Title: PC 17:0_20:5

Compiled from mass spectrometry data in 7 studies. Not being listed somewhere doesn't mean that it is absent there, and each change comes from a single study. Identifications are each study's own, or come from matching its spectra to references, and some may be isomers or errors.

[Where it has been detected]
skeletal muscle (Danio rerio) — 1 study
whole body (Haemonchus contortus) — 1 study
dried blood spots (Homo sapiens) — 1 study
blood serum (Homo sapiens) — 1 study
MCF-7 cells (Homo sapiens) — 1 study
T-47D cells (Homo sapiens) — 1 study
A549 cells (Homo sapiens) — 1 study
liver (Mus musculus) — 1 study
white adipose tissue (Myotis lucifugus) — 1 study